## Zfp36l2 – mRNA decay activator protein ZFP36L2 in Mus musculus [P23949]

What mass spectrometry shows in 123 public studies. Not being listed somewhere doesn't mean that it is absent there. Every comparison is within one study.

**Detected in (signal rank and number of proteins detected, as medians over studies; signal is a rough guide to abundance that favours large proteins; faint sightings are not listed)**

induced regulatory T cells: rank 1200 of 3800 (1 study)
TtT/GF cells: rank 1100 of 2000 (1 study)
mast cells: rank 2000 of 6600 (1 study)
lung tumor-derived cells: rank 1100 of 1800 (1 study)
C2C12 cells: rank 2300 of 7200 (1 study)
primary myoblasts: rank 2200 of 6000 (1 study)
IMG microglial cells: rank 2600 of 7700 (2 studies, 1500 to 3700)
BMA3.1A7 cells: rank 2300 of 5500 (1 study)
pancreatic cancer cells: rank 2800 of 7100 (1 study)
Pfa1 cells: rank 2100 of 4100 (1 study)
mammary tumor cells: rank 1700 of 2700 (1 study)
muscle stem cells: rank 2800 of 6900 (1 study)
BV-2 cells: rank 2700 of 6200 (3 studies, 2300 to 4700)
bone marrow-derived macrophages: rank 2700 of 6100 (3 studies, 2400 to 4100)
Th2 cells: rank 2900 of 7200 (2 studies, 2300 to 3500)
bone marrow inflammatory monocytes: rank 2900 of 6700 (1 study)
J774A.1 cells: rank 2700 of 5900 (1 study)
blood progenitor cells: rank 3300 of 8300 (1 study)
kidney medullary cells: rank 2400 of 4200 (1 study)
NIH-3T3 cells: rank 3000 of 6800 (3 studies, 2400 to 3300)
immortalized bone marrow-derived macrophages: rank 2800 of 5700 (2 studies, 2300 to 3300)
embryonic fibroblasts: rank 3000 of 6600 (16 studies, middle half 2400 to 4200)
CLU177 cells: rank 2600 of 4100 (1 study)
lung fibroblasts: rank 3500 of 7100 (1 study)
LLC cells: rank 3100 of 5500 (1 study)
cytotoxic T cells: rank 3400 of 6700 (4 studies, 3000 to 4200)
RAW264.7 cells: rank 3200 of 5500 (2 studies, 3000 to 3300)
peritoneal macrophages: rank 3500 of 6800 (1 study)
Neuro-2a cells: rank 3700 of 7200 (2 studies, 2500 to 4800)
ML-1 cells: rank 3600 of 7000 (1 study)
hematopoietic progenitor cells: rank 3500 of 6600 (1 study)
calvarial osteoblasts: rank 3100 of 4800 (1 study)
CD8+ T cells: rank 3700 of 6900 (8 studies, middle half 2600 to 4200)
T cells: rank 3800 of 7400 (1 study)
fibroblasts: rank 3600 of 6400 (2 studies, 3100 to 4100)
skin fibroblasts: rank 3400 of 5400 (1 study)
Ba/F3 cells: rank 3400 of 5300 (2 studies, 3200 to 3600)
AML12 cells: rank 3500 of 5600 (2 studies, 2300 to 4700)
CD4+ T cells: rank 4000 of 7200 (4 studies, 3800 to 4500)
spinal cord neural stem cells: rank 3600 of 5400 (1 study)
Th17 cells: rank 3800 of 6000 (1 study)
AML cells: rank 3800 of 5600 (1 study)
small cell lung cancer cells: rank 3800 of 5700 (1 study)
ovary: rank 4600 of 7900 (1 study)
γδT17 cells: rank 4100 of 6100 (1 study)
microglia: rank 4300 of 6300 (1 study)
spleen: rank 4700 of 7600 (2 studies, 3900 to 5500)
B16-F10 cells: rank 4800 of 7400 (1 study)
anterior presomitic mesoderm: rank 5000 of 7800 (1 study)
hepatoma cells: rank 5700 of 8600 (1 study)
kidney: rank 7100 of 11000 (1 study)

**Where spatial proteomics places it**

cytoplasm: liver

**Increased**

10 uM H2O2 for 0.5 h vs untreated — mouse 661W photoreceptor-derived cells — 1.4-fold (n=3)
50 uM H2O2 for 6 h vs untreated — mouse 661W photoreceptor-derived cells — 1.9-fold (n=3)
50 uM H2O2 for 12 h vs untreated — mouse 661W photoreceptor-derived cells — 1.4-fold (n=3)
8-cell embryo vs 4-cell embryo — mouse oocytes and preimplantation embryos — quantified only in 8-cell (n=3)
TLR9 ligand added vs none, in wild-type B cells stimulated with anti-IgM and anti-CD40 — splenic CD23+ B cells from mice, purified and stimulated in vitro — 1.5-fold (n=4)
Compound 27 Elovl1 inhibitor (5 days) vs vehicle — cytoplasmic fraction of bone marrow cells from INR leukemic mice co-cultured with bone marrow endothelial cells — 1.5-fold (n=3)
Acly shRNA knockdown vs control — mouse C3H10T1/2 cells — 1.9-fold (n=3)
CD3/CD28 activation for 48 h vs non-stimulated, empty vector — primary CD4+ T cells from mice transduced with an empty vector — 1.8-fold (n=4)
CD3/CD28 stimulation for 48 h vs not stimulated, Foxk1 knockout — CD8+ T cells from wild-type mice — 2.3-fold (n=4)
DSS colitis day 10 vs healthy — decellularized extracellular matrix of colon from mice — 1.7-fold (n=5)
24 h of epiblast-like cell induction vs untreated — mouse embryonic stem cells (E14TG2a) differentiated towards epiblast-like cells — 2-fold (n=4)
48 h of epiblast-like cell induction vs untreated — mouse embryonic stem cells (E14TG2a) differentiated towards epiblast-like cells — 4.1-fold (n=4)
72 h of epiblast-like cell induction vs untreated — mouse embryonic stem cells (E14TG2a) differentiated towards epiblast-like cells — 2.3-fold (n=4)
48 h vs 0 h — mouse embryonic stem cell-derived gastruloids — 1.9-fold (n=3)
72 h vs 0 h — mouse embryonic stem cell-derived gastruloids — 2.9-fold (n=3)
96 h vs 0 h — mouse embryonic stem cell-derived gastruloids — 2.3-fold (n=3)
120 h vs 0 h — mouse embryonic stem cell-derived gastruloids — 1.8-fold (n=3)
Kras G12D induction (doxycycline 24 h) vs uninduced — RNA-crosslinked protein interface fraction (OOPS) of mouse iKras pancreatic ductal adenocarcinoma cells — 1.9-fold (n=6)
Kras G12D induction (doxycycline 24 h) vs uninduced — organic phase (non-RNA-bound) protein fraction (OOPS) of mouse iKras pancreatic ductal adenocarcinoma cells — 2-fold (n=8)
Kras G12D induction (doxycycline 24 h) vs uninduced — mouse iKras pancreatic ductal adenocarcinoma cells — 2.9-fold (n=2)
ischemia-reperfusion injury vs sham, both on control diet — kidney of male mice — 1.6-fold (n=3)
450 mOsm/l medium vs 350 mOsm/l control, both at 37 °C — quiescent primary lung fibroblasts from mice, grown to confluence in culture — 1.4-fold (n=2)
poly(I:C) (10 µg/ml, 24 h) vs untrained — macrophages differentiated in culture from mouse Hoxb8 progenitors with M-CSF — 2.1-fold (n=4)
IL-4 and IL-33 vs untreated — cultured primary mouse mast cells — 1.5-fold (n=4)
postnatal day 5 vs day 2 — oocytes isolated from mouse ovaries — 7.2-fold (n=6)
siRNA knockdown vs negative control siRNA — cultured NG2-positive pericytes from mouse skin — 1.5-fold (n=3)
spared nerve injury vs sham surgery, 14 days after — sciatic nerve of 4-week-old male mice — quantified only in male 4w SNI d14 (n=6)
early pachytene vs zygotene spermatocytes — sorted male germ cells from mouse testis — 3.2-fold (n=3)

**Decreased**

Eif4a1 knockout vs wild type — splenic B cells from Cd23-cre mice activated for 24 h on CD40L-expressing feeder cells with IL-4 — 5.7-fold (n=3)
quizartinib (24 h) vs untreated — mouse Ba/F3 cells expressing FLT3-ITD with the insertion in the juxtamembrane domain — 2.5-fold (n=4)
quizartinib (24 h) vs untreated — mouse Ba/F3 cells expressing FLT3-ITD with the insertion in the tyrosine kinase domain — 2.5-fold (n=4)
Ant2 knockout vs wild type — CD8 T cells from spleen of mice — quantified only in Wild type (n=5)
anti-CD3 restimulation (4.5 h) vs IL-2 maintained unstimulated, both untreated — mouse cytotoxic T lymphocytes (CD8+ effector T cells) expanded in culture — 1.6-fold (n=4)
oxaliplatin (50 uM, 48 h) vs vehicle — cultured dorsal root ganglion explants of adult wild-type mice — 2-fold (n=4)
oxaliplatin (25 uM, 48 h) vs vehicle — cultured dorsal root ganglion explants of adult wild-type mice — 1.9-fold (n=4)
CYLD-deficient vs wild-type, day 3 of reprogramming — mouse embryonic fibroblasts and early iPSC colonies during reprogramming with Yamanaka factors — 1.6-fold (n=3)
CYLD-deficient vs wild-type, day 4 of reprogramming — mouse embryonic fibroblasts and early iPSC colonies during reprogramming with Yamanaka factors — 1.8-fold (n=3)
day 3 vs day 0 of reprogramming, wild-type — mouse embryonic fibroblasts and early iPSC colonies during reprogramming with Yamanaka factors — 2.6-fold (n=3)
day 3 vs day 0 of reprogramming, CYLD-deficient — mouse embryonic fibroblasts and early iPSC colonies during reprogramming with Yamanaka factors — 2.2-fold (n=3)
200 nM halofuginone (5 h) vs untreated, in eIF2α A/A cells — mouse embryonic fibroblasts with non-phosphorylatable eIF2α (S51A, A/A) — 1.9-fold (n=2)
1.5 mM IMT (48 h) vs untreated control — mouse embryonic fibroblasts — 1.9-fold (n=4)
Slc6a6 (TauT) knockout vs wild type — Lin-negative leukemia stem cells sorted from spleens of leukemic mice — 2-fold (n=5)
alectinib vs DMSO — mouse lung tumor-derived cells expressing Eml4-Alk variant 1 — 2.8-fold (n=4)
CpG vs mock — MutuDC dendritic cell line from mouse — 2.6-fold (n=3)
valinomycin with oleic acid vs valinomycin alone — mouse NIH-3T3 fibroblasts — quantified only in Valinomycin (n=3)
postnatal day 15 vs day 10 — oocytes isolated from mouse ovaries — 4.7-fold (n=6)
IFN-γ and LPS (24 h) vs untreated — mouse RAW264.7 macrophage cell line — 4.7-fold (n=3, technical repeats)
IL-4 (48 h) vs untreated — mouse RAW264.7 macrophage cell line — 3.7-fold (n=3, technical repeats)
Pkp2 conditional knockout vs control — right ventricle of mice — 3-fold (n=5)
zygotene vs leptotene spermatocytes — sorted male germ cells from mouse testis — 12-fold (n=3)

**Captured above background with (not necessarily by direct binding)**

wild-type SFPQ pull-down vs empty vector — co-immunoprecipitations from mouse N2A cells expressing HA-tagged human SFPQ variants or empty vector — 3.2-fold (n=4)
altSFPQ pull-down vs empty vector — co-immunoprecipitations from mouse N2A cells expressing HA-tagged human SFPQ variants or empty vector — 3.3-fold (n=4)
NLS-truncated SFPQ pull-down vs empty vector — co-immunoprecipitations from mouse N2A cells expressing HA-tagged human SFPQ variants or empty vector — 3.3-fold (n=4)

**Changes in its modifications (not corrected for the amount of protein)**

S127 phosphorylation (P23949): insulin stimulation vs no insulin, both untreated — 3T3-L1 adipocytes differentiated in culture from fibroblasts — 3.1-fold higher (n=4)
S127 phosphorylation (P23949): insulin (100 nM, 10 min) vs no insulin, in control cells — mouse 3T3-L1 adipocytes differentiated in culture — 4-fold higher (n=6)
S127 phosphorylation (P23949): insulin (100 nM, 10 min) vs no insulin, in chronic insulin-treated cells — mouse 3T3-L1 adipocytes differentiated in culture — 4.4-fold higher (n=4)
S127 phosphorylation (P23949): insulin (100 nM, 10 min) vs no insulin, in dexamethasone-treated cells — mouse 3T3-L1 adipocytes differentiated in culture — 4.3-fold higher (n=4)
S127 phosphorylation (P23949): insulin (100 nM, 10 min) vs no insulin, in TNF-treated cells — mouse 3T3-L1 adipocytes differentiated in culture — 5-fold higher (n=4); this study has 6 more such comparisons
S127 phosphorylation (P23949): Ybx1 shRNA knockdown vs non-targeting shRNA — mouse Ba/F3 pro-B cells expressing JAK2 V617F — 1.9-fold lower (n=4)
S127 phosphorylation (P23949): HBSS starvation (1 h) vs fed DMEM, in ULK1-re-expressing cells — ULK1/ULK2 double knockout mouse embryonic fibroblasts — 3.4-fold lower (n=5)
S127 phosphorylation (P23949): 4OHT induction of cRAF-ErT2 (2 h) vs non-induced, both with DMSO — Erk1-knockout, Erk2-null mouse embryonic stem cells expressing analogue-sensitive Erk2 Q103A and inducible cRAF-ErT2 — 4.5-fold higher (n=3)
S127 phosphorylation (P23949): 1-NM-PP1 vs DMSO pretreatment, both with 4OHT induction — Erk1-knockout, Erk2-null mouse embryonic stem cells expressing analogue-sensitive Erk2 Q103A and inducible cRAF-ErT2 — 2.6-fold lower (n=3)
S127 phosphorylation (P23949): pilocarpine-induced status epilepticus vs mock treatment, both 24 h after, diazepam given to both — hippocampus of adult male C57BL/6N mice — 2.3-fold higher (n=4)
S127 phosphorylation (P23949): 450 mOsm/l medium vs 350 mOsm/l control, both at 37 °C — quiescent primary lung fibroblasts from mice, grown to confluence in culture — 2-fold higher (n=2)
S127 phosphorylation (P23949): 32 °C vs 37 °C, both in 350 mOsm/l medium — quiescent primary lung fibroblasts from mice, grown to confluence in culture — 2.2-fold lower (n=2)
S127 phosphorylation (P23949): day 3 vs day 1 after plating, Erk1 R84H — mouse NIH3T3 cell clones stably expressing human Erk1 — 4.4-fold lower (n=3)
S127 phosphorylation (P23949): BVD-523 vs no inhibitor, wild-type Erk1, day 3 — mouse NIH3T3 cell clones stably expressing human Erk1 — 5.3-fold lower (n=3)
S127 phosphorylation (P23949): BVD-523 vs no inhibitor, Erk1 R84S, day 3 — mouse NIH3T3 cell clones stably expressing human Erk1 — 7.8-fold lower (n=3)
S127 phosphorylation (P23949): Fgfr2 lacking exon 18 overexpression vs GFP — mouse NMuMG mammary epithelial cells stably expressing the indicated construct — 3.6-fold higher (n=4)
S127 phosphorylation (P23949): Fgfr2 lacking exon 18 vs full-length Fgfr2 — mouse NMuMG mammary epithelial cells stably expressing the indicated construct — 3.2-fold higher (n=4)
S127 phosphorylation (P23949): Fgfr2 lacking exon 18 fused to Bicc1 vs full-length Fgfr2 fused to Bicc1 — mouse NMuMG mammary epithelial cells stably expressing the indicated construct — 1.9-fold higher (n=3)
S147 phosphorylation (P23949): insulin (100 nM, 10 min) vs no insulin, in control cells — mouse 3T3-L1 adipocytes differentiated in culture — 4.4-fold higher (n=6)
S147 phosphorylation (P23949): insulin (100 nM, 10 min) vs no insulin, in chronic insulin-treated cells — mouse 3T3-L1 adipocytes differentiated in culture — 2.9-fold higher (n=4)
S147 phosphorylation (P23949): insulin (100 nM, 10 min) vs no insulin, in dexamethasone-treated cells — mouse 3T3-L1 adipocytes differentiated in culture — 4.4-fold higher (n=4)
S147 phosphorylation (P23949): insulin (100 nM, 10 min) vs no insulin, in TNF-treated cells — mouse 3T3-L1 adipocytes differentiated in culture — 2.6-fold higher (n=4); this study has 3 more such comparisons
S280 phosphorylation (P23949): JAK2 V617F vs wild-type JAK2, both untreated — mouse Ba/F3 pro-B cells expressing JAK2 — quantified only in V617F untreated (n=4)
S280 phosphorylation (P23949): Ybx1 shRNA knockdown vs non-targeting shRNA — mouse Ba/F3 pro-B cells expressing JAK2 V617F — 2.4-fold lower (n=4)
S280 and/or S286 phosphorylation (P23949): insulin (100 nM, 10 min) vs no insulin, in dexamethasone-treated cells — mouse 3T3-L1 adipocytes differentiated in culture — 7.1-fold higher (n=4)
S280 and/or S286 phosphorylation (P23949): insulin (100 nM, 10 min) vs no insulin, in MPQ-treated cells — mouse 3T3-L1 adipocytes differentiated in culture — 3.1-fold higher (n=4)
S280 and/or S286 phosphorylation (P23949): chronic insulin vs untreated, both insulin-stimulated — mouse 3T3-L1 adipocytes differentiated in culture — 2.3-fold higher (n=4)
S286 phosphorylation (P23949): JAK2 V617F vs wild-type JAK2, both untreated — mouse Ba/F3 pro-B cells expressing JAK2 — quantified only in V617F untreated (n=4)
S416 phosphorylation (P23949): chronic insulin vs untreated, both insulin-stimulated — mouse 3T3-L1 adipocytes differentiated in culture — 3.6-fold higher (n=4)
S416 phosphorylation (P23949): TNF vs untreated, both insulin-stimulated — mouse 3T3-L1 adipocytes differentiated in culture — 1.7-fold higher (n=4)
S416 phosphorylation (P23949): JAK2 V617F vs wild-type JAK2, both untreated — mouse Ba/F3 pro-B cells expressing JAK2 — 2.8-fold higher (n=4)
S416 phosphorylation (P23949): Ybx1 shRNA knockdown vs non-targeting shRNA — mouse Ba/F3 pro-B cells expressing JAK2 V617F — 2.2-fold lower (n=4)
S416 phosphorylation (P23949): pilocarpine-induced status epilepticus vs mock treatment, both 24 h after, diazepam given to both — hippocampus of adult male C57BL/6N mice — 1.4-fold higher (n=4)
S416 phosphorylation (P23949): 450 mOsm/l medium vs 350 mOsm/l control, both at 37 °C — quiescent primary lung fibroblasts from mice, grown to confluence in culture — 1.3-fold higher (n=2)
S416 phosphorylation (P23949): Fgfr2 lacking exon 18 fused to Bicc1 vs full-length Fgfr2 fused to Bicc1 — mouse NMuMG mammary epithelial cells stably expressing the indicated construct — 1.7-fold higher (n=3)
S428 phosphorylation (P23949): HBSS starvation (1 h) vs fed DMEM, in ULK1-re-expressing cells — ULK1/ULK2 double knockout mouse embryonic fibroblasts — 1.5-fold lower (n=5)
S428 phosphorylation (P23949): BVD-523 vs no inhibitor, Erk1 R84S, day 3 — mouse NIH3T3 cell clones stably expressing human Erk1 — 9-fold lower (n=3)
S430 phosphorylation (P23949): chronic insulin vs untreated, both insulin-stimulated — mouse 3T3-L1 adipocytes differentiated in culture — 2.2-fold higher (n=4)
S430 phosphorylation (P23949): ruxolitinib and EPO vs EPO alone, wild-type JAK2 — mouse Ba/F3 pro-B cells expressing JAK2 — 2.2-fold higher (n=4)
S438 phosphorylation (P23949): TNF vs untreated, both insulin-stimulated — mouse 3T3-L1 adipocytes differentiated in culture — 2.5-fold higher (n=4)
S438 phosphorylation (P23949): ruxolitinib and EPO vs EPO alone, wild-type JAK2 — mouse Ba/F3 pro-B cells expressing JAK2 — 2.1-fold higher (n=4)
S438 phosphorylation (P23949): quizartinib (24 h) vs untreated — mouse Ba/F3 cells expressing FLT3-ITD with the insertion in the juxtamembrane domain — 4.7-fold lower (n=4)
S480 phosphorylation (P23949): HBSS starvation (1 h) vs fed DMEM, in ULK1-re-expressing cells — ULK1/ULK2 double knockout mouse embryonic fibroblasts — 2.2-fold lower (n=5)
S480 phosphorylation (P23949): pilocarpine-induced status epilepticus vs mock treatment, both 4 h after, diazepam given to both — hippocampus of adult male C57BL/6N mice — 1.4-fold higher (n=4)
S480 phosphorylation (P23949): Fgfr2 lacking exon 18 overexpression vs GFP — mouse NMuMG mammary epithelial cells stably expressing the indicated construct — 2.6-fold higher (n=4)
S480 phosphorylation (P23949): Fgfr2 lacking exon 18 vs full-length Fgfr2 — mouse NMuMG mammary epithelial cells stably expressing the indicated construct — 2.3-fold higher (n=4)
S57 phosphorylation (P23949): 450 mOsm/l medium vs 350 mOsm/l control, both at 37 °C — quiescent primary lung fibroblasts from mice, grown to confluence in culture — 2.2-fold higher (n=2)
S57 phosphorylation (P23949): Fgfr2 lacking exon 18 vs full-length Fgfr2 — mouse NMuMG mammary epithelial cells stably expressing the indicated construct — 1.6-fold higher (n=4)
S59 phosphorylation (P23949): chronic insulin vs untreated, both insulin-stimulated — mouse 3T3-L1 adipocytes differentiated in culture — 2.2-fold higher (n=4)
S70 phosphorylation (P23949): chronic insulin vs untreated, both insulin-stimulated — mouse 3T3-L1 adipocytes differentiated in culture — 2.9-fold higher (n=4)
S73 phosphorylation (P23949): chronic insulin vs untreated, both insulin-stimulated — mouse 3T3-L1 adipocytes differentiated in culture — 2.5-fold higher (n=4)